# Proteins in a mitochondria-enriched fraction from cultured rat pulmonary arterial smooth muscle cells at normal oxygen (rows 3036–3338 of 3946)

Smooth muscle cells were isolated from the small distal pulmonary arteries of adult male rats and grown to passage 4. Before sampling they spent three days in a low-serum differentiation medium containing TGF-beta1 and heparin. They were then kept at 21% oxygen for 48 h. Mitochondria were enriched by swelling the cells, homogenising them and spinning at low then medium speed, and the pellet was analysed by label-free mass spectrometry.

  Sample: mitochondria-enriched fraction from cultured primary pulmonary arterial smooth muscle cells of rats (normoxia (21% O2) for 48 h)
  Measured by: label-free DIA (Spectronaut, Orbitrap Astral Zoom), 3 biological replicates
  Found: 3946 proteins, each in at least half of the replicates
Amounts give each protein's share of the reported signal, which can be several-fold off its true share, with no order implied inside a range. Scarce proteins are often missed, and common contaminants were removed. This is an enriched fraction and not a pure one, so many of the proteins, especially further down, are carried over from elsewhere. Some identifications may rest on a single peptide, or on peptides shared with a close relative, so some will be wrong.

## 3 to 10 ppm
  Protein AATF (Aatf)  annotated in: nucleus
  Active breakpoint cluster region-related protein (Abr)  annotated in: cell projection and dendritic spine
  Acyl-CoA-binding domain-containing protein 6 (Acbd6)  annotated in: cytoplasm and nucleus
  Cytosolic acyl coenzyme A thioester hydrolase (Acot7)  annotated in: cytoplasm and cytosol
  Actin-like protein 6B (Actl6b)  annotated in: nucleus
  Activin receptor type-1-like (Acvrl1)  annotated in: cell membrane
  Double-stranded RNA-specific adenosine deaminase (Adar)  annotated in: cytoplasm and nucleus
  Adenylate cyclase type 6 (Adcy6)  annotated in: cell membrane and cell projection
  Adhesion G protein-coupled receptor L1 (Adgrl1)  annotated in: cell membrane and cell projection
  Inactive ADP-ribosyltransferase ARH2 (Adprhl1)  annotated in: cytoplasm and myofibril
  Type-1 angiotensin II receptor A (Agtr1/Agtr1b)  annotated in: cell membrane
  Aryl hydrocarbon receptor (Ahr)  annotated in: cytoplasm and nucleus
  A-kinase anchor protein 7 isoforms delta and gamma (Akap7)  annotated in: nucleus and cytoplasm
  A-kinase anchor protein 8 (Akap8)  annotated in: nucleus and nucleolus
  RAC-gamma serine/threonine-protein kinase (Akt3)  annotated in: nucleus and cytoplasm
  AKT-interacting protein (Aktip)  annotated in: cytoplasm and cell membrane
  Archaemetzincin-2 (Amz2)
  Ankyrin-3 (Ank3)  annotated in: cytoplasm and cytoskeleton
  Aldehyde oxidase 1 (Aox1)  annotated in: cytoplasm
  Aquaporin-5 (Aqp5)  annotated in: apical cell membrane and cell membrane
  Arfaptin-2 (Arfip2)  annotated in: Golgi
  LisH domain-containing protein ARMC9 (Armc9)  annotated in: cytoplasm and cytoskeleton
  Arylsulfatase K (Arsk)  annotated in: secreted and lysosome
  Neutral ceramidase (Asah2)  annotated in: cell membrane and membrane raft
  Isoaspartyl peptidase/L-asparaginase (Asrgl1)  annotated in: cytoplasm
  Cyclic AMP-dependent transcription factor ATF-2 (Atf2)  annotated in: nucleus and cytoplasm
  Autophagy-related protein 101 (Atg101)  annotated in: cytoplasm and preautophagosomal structure
  Autophagy-related protein 9A (Atg9a)  annotated in: preautophagosomal structure membrane and cytoplasmic vesicle
  Phospholipid-transporting ATPase IC (Atp8b1)  annotated in: cell membrane and apical cell membrane
  ATP synthase subunit C lysine N-methyltransferase (Atpsckmt)  annotated in: mitochondrion
  Ataxin-1 (Atxn1)  annotated in: cytoplasm and nucleus
  Beta-1,4-galactosyltransferase 6 (B4galt6)  annotated in: Golgi
  Beta-secretase 2 (Bace2)  annotated in: cell membrane and Golgi
  BAR/IMD domain-containing adapter protein 2-like 1 (Baiap2l1)  annotated in: cytoplasm and cytoskeleton
  Breakpoint cluster region protein (Bcr)  annotated in: postsynaptic density and cell projection
  Neurotrophic factor BDNF precursor form (Bdnf)  annotated in: secreted
  BET1 homolog (Bet1)  annotated in: endoplasmic reticulum and Golgi
  Biogenesis of lysosome-related organelles complex 1 subunit 5 (Bloc1s5)
  Bone marrow stromal antigen 2 (Bst2)  annotated in: Golgi and cell membrane
  Biotinidase (Btd)  annotated in: secreted and extracellular space
  Bystin (Bysl)  annotated in: cytoplasm and nucleus
  Ashwin (C9h2orf49)  annotated in: nucleus
  Calcineurin-binding protein cabin-1 (Cabin1)  annotated in: nucleus and cytoplasm
  Cell adhesion molecule 1 (Cadm1)  annotated in: cell membrane and synapse
  Caspase-3 (Casp3)  annotated in: cytoplasm
  E3 ubiquitin-protein ligase CBL-B (Cblb)  annotated in: cytoplasm
  Hsp90 co-chaperone Cdc37-like 1 (Cdc37l1)  annotated in: cytoplasm
  Cyclin-dependent kinase 11B (Cdk11b)  annotated in: cytoplasm and nucleus
  Mitochondrial tRNA methylthiotransferase CDK5RAP1 (Cdk5rap1)  annotated in: mitochondrion
  Cyclin-dependent kinase 7 (Cdk7)  annotated in: nucleus and cytoplasm
  Centrosomal protein 43 (Cep43)  annotated in: cytoplasm and cytoskeleton
  Centrosomal protein of 57 kDa (Cep57)  annotated in: nucleus and cytoplasm
  Cytosolic iron-sulfur assembly component 3 (Ciao3)
  Methylosome subunit pICln (Clns1a)  annotated in: cytoplasm and cytosol
  Cap-specific mRNA (nucleoside-2'-O-)-methyltransferase 1 (Cmtr1)  annotated in: nucleus
  Protein cordon-bleu (Cobl)  annotated in: cell membrane and cytoplasm
  Collagen alpha-1(XII) chain (Col12a1)  annotated in: secreted and extracellular space
  Collectin-12 (Colec12)  annotated in: membrane
  Serine/threonine-protein phosphatase CPPED1 (Cpped1)  annotated in: cytoplasm
  Carboxypeptidase Z (Cpz)  annotated in: secreted and extracellular space
  Crk-like protein (Crkl)
  Peroxisomal carnitine O-octanoyltransferase (Crot)  annotated in: peroxisome
  Ketimine reductase mu-crystallin (Crym)  annotated in: cytoplasm
  Cysteine sulfinic acid decarboxylase (Csad)
  Cystathionine gamma-lyase (Cth)  annotated in: cytoplasm
  D-dopachrome decarboxylase (Ddt)  annotated in: cytoplasm
  ATP-dependent RNA helicase DDX39A (Ddx39a)  annotated in: nucleus and cytoplasm
  Decreased expression in renal and prostate cancer protein (Derpc)  annotated in: nucleus
  Diacylglycerol kinase alpha (Dgka)  annotated in: cytoplasm and cytosol
  Diacylglycerol kinase theta (Dgkq)  annotated in: cytoplasm and cytosol
  ATP-dependent DNA/RNA helicase DHX36 (Dhx36)  annotated in: nucleus and cytoplasm
  Distal membrane-arm assembly complex protein 2 (Dmac2)  annotated in: mitochondrion
  DNA (cytosine-5)-methyltransferase 1 (Dnmt1)  annotated in: nucleus
  DNA (cytosine-5)-methyltransferase 3A (Dnmt3a)  annotated in: nucleus and chromosome
  Dipeptidyl peptidase 4 (Dpp4)  annotated in: secreted and cell membrane
  Dihydropyrimidinase (Dpys)
  Dr1-associated corepressor (Drap1)  annotated in: nucleus
  Cytoplasmic dynein 2 heavy chain 1 (Dync2h1)  annotated in: cytoplasm and cytoskeleton
  Extracellular matrix protein 1 (Ecm1)  annotated in: secreted and extracellular space
  Endothelin receptor type B (Ednrb)  annotated in: cell membrane
  eIF-2-alpha kinase GCN2 (Eif2ak4)  annotated in: cytoplasm
  Elongin-A (Eloa)  annotated in: nucleus
  Ectonucleoside triphosphate diphosphohydrolase 2 (Entpd2)  annotated in: cell membrane
  Band 4.1-like protein 5 (Epb41l5)  annotated in: cytoplasm and cell junction
  Mammalian ependymin-related protein 1 (Epdr1)  annotated in: lysosome and secreted
  Epidermal growth factor receptor kinase substrate 8 (Eps8)  annotated in: synapse and synaptosome
  GTPase Era, mitochondrial (Eral1)  annotated in: mitochondrion
  40-kDa huntingtin-associated protein (F8a1)  annotated in: cytoplasm and nucleus
  Protein FAM32A (Fam32a)  annotated in: nucleus
  F-box only protein 7 (Fbxo7)  annotated in: cytoplasm and nucleus
  Protein adenylyltransferase FICD (Ficd)  annotated in: endoplasmic reticulum
  Pre-mRNA 3'-end-processing factor FIP1 (Fip1l1)  annotated in: nucleus
  Leucine-rich repeat transmembrane protein FLRT2 (Flrt2)  annotated in: cell membrane and endoplasmic reticulum
  Flavin-containing monooxygenase 5 (Fmo5)  annotated in: microsome membrane and endoplasmic reticulum
  Formin-binding protein 1-like (Fnbp1l)  annotated in: cytoplasm and cytoskeleton
  Fibronectin type III domain-containing protein 1 (Fndc1)  annotated in: secreted
  Protein farnesyltransferase subunit beta (Fntb)
  Alpha-ketoglutarate-dependent dioxygenase FTO (Fto)  annotated in: nucleus and cytoplasm
  Plasma alpha-L-fucosidase (Fuca2)  annotated in: secreted
  Furin (Furin)  annotated in: Golgi and cell membrane
  UAP56-interacting factor (Fyttd1)  annotated in: nucleus and nucleoplasm
  Galactose-1-phosphate uridylyltransferase (Galt)
  G kinase-anchoring protein 1 (Gkap1)  annotated in: Golgi
  Glycolipid transfer protein (GLTP)  annotated in: cytoplasm
  Neuronal membrane glycoprotein M6-b (Gpm6b)  annotated in: membrane and cell membrane
  G-protein-signaling modulator 1 (Gpsm1)  annotated in: endoplasmic reticulum and Golgi
  Alanine aminotransferase 1 (Gpt)  annotated in: cytoplasm
  GRAM domain-containing protein 2B (Gramd2b)
  Glutamate receptor 3 (Gria3)  annotated in: cell membrane and postsynaptic cell membrane
  Beta-adrenergic receptor kinase 1 (Grk2)  annotated in: cytoplasm and cell membrane
  Glutathione S-transferase theta-1 (Gstt1)  annotated in: cytoplasm
  General transcription factor IIH subunit 2 (Gtf2h2)  annotated in: nucleus
  Host cell factor 2 (Hcfc2)  annotated in: cytoplasm and nucleus
  Histone deacetylase 3 (Hdac3)  annotated in: nucleus and chromosome
  Protein HID1 (Hid1)
  High mobility group nucleosome-binding domain-containing protein 5 (Hmgn5)  annotated in: nucleus
  4-hydroxyphenylpyruvate dioxygenase (Hpd)  annotated in: cytoplasm and endoplasmic reticulum
  11-beta-hydroxysteroid dehydrogenase type 2 (Hsd11b2)  annotated in: microsome and endoplasmic reticulum
  Intraflagellar transport protein 81 homolog (Ift81)  annotated in: cell projection and cilium
  Integrin-linked kinase-associated serine/threonine phosphatase 2C (Ilkap)  annotated in: cytoplasm
  Iron-responsive element-binding protein 2 (Ireb2)  annotated in: cytoplasm
  Insulin receptor substrate 1 (Irs1)  annotated in: cytoplasm and nucleus
  Histone acetyltransferase KAT7 (Kat7)  annotated in: nucleus and chromosome
  Voltage-gated potassium channel subunit beta-2 (Kcnab2)  annotated in: cytoplasm and membrane
  BTB/POZ domain-containing protein KCTD5 (Kctd5)  annotated in: cytoplasm and cytosol
  BTB/POZ domain-containing protein KCTD7 (Kctd7)  annotated in: cell membrane and cytoplasm
  Ketohexokinase (Khk)
  Kinesin-like protein KIF3C (Kif3c)  annotated in: cytoplasm and cytoskeleton
  Protein KTI12 homolog (Kti12)
  KxDL motif-containing protein 1 (Kxd1)  annotated in: lysosome
  La-related protein 7 (Larp7)  annotated in: nucleus and nucleoplasm
  Lactase/phlorizin hydrolase (Lct)  annotated in: apical cell membrane
  Galectin-8 (Lgals8)  annotated in: cytoplasmic vesicle and cytoplasm
  LIM domain kinase 2 (Limk2)  annotated in: cytoplasm and nucleus
  Leucine-rich repeat-containing protein 41 (Lrrc41)
  Limbic system-associated membrane protein (Lsamp)  annotated in: cell membrane
  Protein LTV1 homolog (Ltv1)
  LYR motif-containing protein 1 (Lyrm1)
  Lysosomal enzyme trafficking factor (Lyset)  annotated in: Golgi
  Membrane-associated guanylate kinase, WW and PDZ domain-containing protein 1 (Magi1)  annotated in: cell junction and tight junction
  Mitogen-activated protein kinase 8 (Mapk8)  annotated in: cytoplasm and nucleus
  Target of rapamycin complex 2 subunit MAPKAP1 (Mapkap1)  annotated in: cell membrane and endoplasmic reticulum
  Mediator of RNA polymerase II transcription subunit 24 (Med24)  annotated in: nucleus
  MICAL-like protein 2 (Micall2)  annotated in: cell membrane and cell junction
  Muscular LMNA-interacting protein (Mlip)  annotated in: nucleus and pml body
  Target of rapamycin complex subunit LST8 (Mlst8)  annotated in: lysosome and cytoplasm
  Matrix metalloproteinase-16 (Mmp16)  annotated in: cell membrane and secreted
  Mortality factor 4-like protein 1 (Morf4l1)  annotated in: nucleus
  Methionyl-tRNA formyltransferase, mitochondrial (Mtfmt)  annotated in: mitochondrion
  Phosphatidylinositol-3,5-bisphosphate 3-phosphatase MTMR3 (Mtmr3)  annotated in: cytoplasm and cytosol
  Mevalonate kinase (Mvk)  annotated in: cytoplasm and peroxisome
  Myosin light chain kinase 3 (Mylk3)  annotated in: cytoplasm
  Myocardin (Myocd)  annotated in: nucleus
  NEDD8-activating enzyme E1 regulatory subunit (Nae1)  annotated in: cell membrane
  N-acetyltransferase family 8 member 2 (Nat8f2)  annotated in: membrane
  Nuclear cap-binding protein subunit 2 (Ncbp2)  annotated in: nucleus and cytoplasm
  Neurochondrin (Ncdn)  annotated in: cytoplasm and cytosol
  Protein NDRG4 (Ndrg4)  annotated in: cytoplasm and cytosol
  Neogenin (Neo1)  annotated in: cell membrane
  Nuclear factor of activated T-cells, cytoplasmic 4 (Nfatc4)  annotated in: cytoplasm and nucleus
  Nuclear transcription factor Y subunit gamma (Nfyc)  annotated in: nucleus
  NIF3-like protein 1 (Nif3l1)  annotated in: cytoplasm and nucleus
  NF-kappa-B-activating protein (Nkap)  annotated in: nucleus
  NACHT, LRR and PYD domains-containing protein 1a allele 1 (Nlrp1a)  annotated in: cytoplasm and cytosol
  Nucleoside diphosphate kinase homolog 7 (Nme7)  annotated in: cytoplasm and cytoskeleton
  Atrial natriuretic peptide receptor 1 (Npr1)  annotated in: membrane
  Nuclear receptor-binding factor 2 (Nrbf2)  annotated in: nucleus and cytoplasm
  Cytosolic Fe-S cluster assembly factor NUBP2 (Nubp2)  annotated in: nucleus and cytoplasm
  Oxidized purine nucleoside triphosphate hydrolase (Nudt1)  annotated in: cytoplasm and nucleus
  Bis(5'-nucleosyl)-tetraphosphatase [asymmetrical] (Nudt2)
  Diphosphoinositol polyphosphate phosphohydrolase 1 (Nudt3)  annotated in: cytoplasm and nucleus
  Nucleoside diphosphate-linked moiety X motif 6 (Nudt6)  annotated in: nucleus and mitochondrion
  Out at first protein homolog (Oaf)
  Olfactomedin-like protein 1 (Olfml1)  annotated in: secreted
  Optineurin (Optn)  annotated in: cytoplasm and perinuclear region
  Proton-activated chloride channel (Pacc1)  annotated in: cell membrane
  RNA polymerase II-associated factor 1 homolog (Paf1)  annotated in: nucleus
  Phosphoprotein associated with glycosphingolipid-enriched microdomains 1 (Pag1)  annotated in: cell membrane
  Partitioning defective 3 homolog (Pard3)  annotated in: cytoplasm and endomembrane system
  Partitioning defective 6 homolog alpha (Pard6a)  annotated in: cytoplasm and cell membrane
  Phenazine biosynthesis-like domain-containing protein (Pbld)
  Proliferating cell nuclear antigen (Pcna)  annotated in: nucleus
  Phosducin-like protein (Pdcl)  annotated in: cell projection and cilium
  cGMP-inhibited 3',5'-cyclic phosphodiesterase 3B (Pde3b)  annotated in: membrane
  Na(+)/H(+) exchange regulatory cofactor NHE-RF3 (Pdzk1)  annotated in: membrane and cell membrane
  Peroxisomal biogenesis factor 19 (Pex19)  annotated in: cytoplasm and peroxisome
  Peroxisomal targeting signal 1 receptor (Pex5)  annotated in: cytoplasm and cytosol
  6-phosphofructo-2-kinase/fructose-2,6-bisphosphatase 2 (Pfkfb2)
  6-phosphofructo-2-kinase/fructose-2,6-bisphosphatase 3 (Pfkfb3)
  Acyltransferase PGAP2 (Pgap2)  annotated in: Golgi
  Phosphorylase b kinase regulatory subunit alpha, skeletal muscle isoform (Phka1)  annotated in: cell membrane
  Phosphatidylinositol 4-kinase beta (Pi4kb)  annotated in: Golgi and endomembrane system
  GPI alpha-1,6-mannosyltransferase 2 (Pigv)  annotated in: endoplasmic reticulum
  Phosphatidylinositol 4,5-bisphosphate 3-kinase catalytic subunit beta isoform (Pik3cb)  annotated in: cytoplasm and nucleus
  Lysosomal phospholipase A and acyltransferase (Pla2g15)  annotated in: lysosome and secreted
  Phospholipase B-like 1 (Plbd1)  annotated in: lysosome
  Phospholipid phosphatase 2 (Plpp2)  annotated in: membrane and cell membrane
  GDP-fucose protein O-fucosyltransferase 1 (Pofut1)  annotated in: endoplasmic reticulum
  DNA polymerase subunit gamma-1 (Polg)  annotated in: mitochondrion
  DNA-directed RNA polymerase I subunit RPA2 (Polr1b)  annotated in: nucleus and nucleolus
  DNA-directed RNA polymerase II subunit RPB7 (Polr2g)  annotated in: nucleus
  Protein phosphatase 1H (Ppm1h)  annotated in: nucleus and cytoplasm
  Serine/threonine-protein phosphatase 1 regulatory subunit 10 (Ppp1r10)  annotated in: nucleus and chromosome
  Protein phosphatase inhibitor 2 (Ppp1r2)
  Serine/threonine-protein phosphatase 2A 56 kDa regulatory subunit beta isoform (Ppp2r5b)  annotated in: cytoplasm
  5'-AMP-activated protein kinase subunit beta-1 (Prkab1)
  Mitochondrial ribonuclease P catalytic subunit (Prorp)  annotated in: mitochondrion
  Phosphoribosyl pyrophosphate synthase-associated protein 1 (Prpsap1)
  Proteasome subunit beta type-8 (Psmb8)  annotated in: cytoplasm and nucleus
  Phosphatidylinositol 3,4,5-trisphosphate 3-phosphatase and dual-specificity protein phosphatase PTEN (Pten)  annotated in: cytoplasm and nucleus
  Protein-tyrosine kinase 2-beta (Ptk2b)  annotated in: cytoplasm and perinuclear region
  Prothymosin alpha (Ptma)  annotated in: nucleus
  Tyrosine-protein phosphatase non-receptor type 2 (Ptpn2)  annotated in: cytoplasm and endoplasmic reticulum
  Parvalbumin alpha (Pvalb)
  PX domain-containing protein 1 (Pxdc1)
  Peroxisomal membrane protein 2 (Pxmp2)  annotated in: peroxisome
  Glutamyl-tRNA(Gln) amidotransferase subunit A, mitochondrial (Qrsl1)  annotated in: mitochondrion
  Sulfhydryl oxidase 1 (Qsox1)  annotated in: Golgi and secreted
  Queuine tRNA-ribosyltransferase catalytic subunit 1 (Qtrt1)  annotated in: cytoplasm and mitochondrion
  Guanine nucleotide exchange factor for Rab-3A (Rab3il1)
  Guanine nucleotide exchange factor MSS4 (Rabif)
  Ras-like protein family member 11B (Rasl11b)
  Retinoblastoma-like protein 2 (Rbl2)  annotated in: nucleus
  RNA-binding protein 34 (Rbm34)  annotated in: nucleus and nucleolus
  RNA-binding protein 42 (Rbm42)  annotated in: nucleus and cytoplasm
  RNA-binding protein 45 (Rbm45)  annotated in: cytoplasm and nucleus
  RNA-binding protein 4B (Rbm4b)  annotated in: nucleus and nucleolus
  RNA binding protein, mRNA processing factor 2 (Rbpms2)  annotated in: cytoplasm and nucleus
  RCC1 and BTB domain-containing protein 2 (Rcbtb2)  annotated in: cytoplasmic vesicle and secretory vesicle
  CAAX prenyl protease 2 (Rce1)  annotated in: endoplasmic reticulum
  Retinol dehydrogenase 10 (Rdh10)  annotated in: microsome membrane and endoplasmic reticulum
  Reticulophagy regulator 1 (Retreg1)  annotated in: Golgi and endoplasmic reticulum
  Replication factor C subunit 2 (Rfc2)  annotated in: nucleus
  Regulator of cell cycle RGCC (Rgcc)  annotated in: cytoplasm and nucleus
  Ammonium transporter Rh type B (Rhbg)  annotated in: basolateral cell membrane and cytoplasmic vesicle membrane
  Regulator of microtubule dynamics protein 2 (Rmdn2)  annotated in: membrane and cytoplasm
  E3 ubiquitin-protein ligase RNF114 (Rnf114)  annotated in: cytoplasm and nucleus
  Protein rogdi homolog (Rogdi)  annotated in: nucleus and presynapse
  RNA polymerase II-associated protein 1 (Rpap1)  annotated in: nucleus
  U4/U6.U5 tri-snRNP-associated protein 1 (Sart1)  annotated in: nucleus
  SR-related and CTD-associated factor 4 (Scaf4)  annotated in: nucleus
  Septin-4 (Septin4)  annotated in: cytoplasm and cell projection
  Serine protease inhibitor A3N (Serpina3n)  annotated in: secreted
  SH3 domain-binding protein 4 (Sh3bp4)  annotated in: membrane and clathrin-coated pit
  Suppressor of IKBKE 1 (Sike1)  annotated in: cytoplasm
  Signal-induced proliferation-associated 1-like protein 2 (Sipa1l2)
  Solute carrier family 22 member 12 (Slc22a12)  annotated in: apical cell membrane
  Equilibrative nucleoside transporter 2 (Slc29a2)  annotated in: apical cell membrane and basolateral cell membrane
  Proton myo-inositol cotransporter (Slc2a13)  annotated in: cell membrane
  High affinity copper uptake protein 1 (Slc31a1)  annotated in: cell membrane and early endosome membrane
  Sodium-coupled neutral amino acid transporter 4 (Slc38a4)  annotated in: cell membrane and cell projection
  Zinc transporter SLC39A7 (Slc39a7)  annotated in: endoplasmic reticulum and Golgi
  Pre-mRNA-splicing factor SLU7 (Slu7)  annotated in: nucleus and cytoplasm
  Mothers against decapentaplegic homolog 3 (Smad3)  annotated in: cytoplasm and nucleus
  Mothers against decapentaplegic homolog 4 (Smad4)  annotated in: cytoplasm and nucleus
  Survival of motor neuron-related-splicing factor 30 (Smndc1)  annotated in: nucleus and cajal body
  Single-strand selective monofunctional uracil-DNA glycosylase (Smug1)  annotated in: nucleus
  Sorting nexin-24 (Snx24)  annotated in: cytoplasmic vesicle membrane
  Striated muscle-specific serine/threonine-protein kinase (Speg)  annotated in: nucleus
  Beta-galactoside alpha-2,6-sialyltransferase 1 (St6gal1)  annotated in: Golgi and secreted
  Alpha-2,8-sialyltransferase 8B (St8sia2)  annotated in: Golgi and secreted
  Serine/threonine-protein kinase STK11 (Stk11)  annotated in: nucleus and cytoplasm
  Serine/threonine-protein kinase 3 (Stk3)  annotated in: cytoplasm and nucleus
  Succinyl-CoA:glutarate CoA-transferase (Sugct)  annotated in: mitochondrion
  SURP and G-patch domain-containing protein 1 (Sugp1)  annotated in: nucleus
  Synaptic vesicle glycoprotein 2A (Sv2a)  annotated in: presynapse and cytoplasmic vesicle
  Rho GTPase-activating protein SYDE1 (Syde1)
  TBC1 domain family member 2A (Tbc1d2)  annotated in: cytoplasm and cytoplasmic vesicle
  Transducin beta-like protein 3 (Tbl3)  annotated in: nucleus and nucleolus
  T-cell activation inhibitor, mitochondrial (Tcaim)  annotated in: mitochondrion
  Ribosome quality control complex subunit TCF25 (Tcf25)  annotated in: nucleus and cytoplasm
  Telomeric repeat-binding factor 2-interacting protein 1 (Terf2ip)  annotated in: nucleus and cytoplasm
  TGF-beta receptor type-1 (Tgfbr1)  annotated in: cell membrane and cell junction
  Threonine synthase-like 2 (Thnsl2)
  Thiamine-triphosphatase (Thtpa)  annotated in: cytoplasm
  Transmembrane protein 106A (Tmem106a)  annotated in: cell membrane
  Transmembrane protein 248 (Tmem248)  annotated in: membrane
  Transmembrane protein 39A (Tmem39a)  annotated in: endoplasmic reticulum
  DNA topoisomerase I, mitochondrial (Top1mt)  annotated in: mitochondrion
  TRAF-type zinc finger domain-containing protein 1 (Trafd1)
  Pachytene checkpoint protein 2 homolog (Trip13)
  tRNA (guanine(10)-N(2))-methyltransferase TRMT11 (Trmt11)  annotated in: cytoplasm
  Hamartin (Tsc1)  annotated in: lysosome and cytoplasm
  Tsukushi (Tsku)  annotated in: secreted
  E3 ubiquitin-protein ligase UBR5 (Ubr5)  annotated in: nucleus and cytoplasm
  UDP-glucuronosyltransferase 1A6 (Ugt1a6)  annotated in: microsome and endoplasmic reticulum
  Protein unc-119 homolog A (Unc119)  annotated in: cytoplasm and cytoskeleton
  Ubiquitin carboxyl-terminal hydrolase 16 (Usp16)  annotated in: nucleus
  Ubiquitin carboxyl-terminal hydrolase 4 (Usp4)  annotated in: cytoplasm and nucleus
  Ubiquitin carboxyl-terminal hydrolase 46 (Usp46)  annotated in: cytoplasm
  Vesicle-associated membrane protein 2 (Vamp2)  annotated in: cytoplasmic vesicle and secretory vesicle
  Vasoactive intestinal polypeptide receptor 2 (Vipr2)  annotated in: cell membrane
  Visinin-like protein 1 (Vsnl1)
  von Willebrand factor A domain-containing protein 1 (Vwa1)  annotated in: secreted and extracellular space
  tRNA (34-2'-O)-methyltransferase regulator WDR6 (Wdr6)  annotated in: cytoplasm
  WD repeat-containing protein 7 (Wdr7)
  WD repeat-containing protein 70 (Wdr70)
  WD repeat-containing protein 89 (Wdr89)
  ATPase WRNIP1 (Wrnip1)  annotated in: nucleus and cytoplasm
  Zinc finger and BTB domain-containing protein 7A (Zbtb7a)  annotated in: nucleus
  Endoribonuclease ZC3H12A (Zc3h12a)  annotated in: nucleus and cytoplasm
  Palmitoyltransferase ZDHHC7 (Zdhhc7)  annotated in: Golgi
  Zinc fingers and homeoboxes protein 2 (Zhx2)  annotated in: nucleus